GNL2 – Nucleolar GTP-binding protein 2 in Bos taurus

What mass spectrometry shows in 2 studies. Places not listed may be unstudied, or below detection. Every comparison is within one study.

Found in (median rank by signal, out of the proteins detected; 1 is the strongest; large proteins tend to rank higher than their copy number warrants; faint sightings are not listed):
MDBK cells  #1200 of 3100 (1 study)
MDBK cells (Bos taurus with Caprine alphaherpesvirus 1)  #1300 of 3100 (1 study)
myoblasts  #3000 of 4800 (1 study)

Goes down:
primary bovine myoblast lines derived from skeletal muscle and expanded in culture; conventional differentiation medium vs undifferentiated myoblasts in myoblast medium: 1.7-fold (n=2)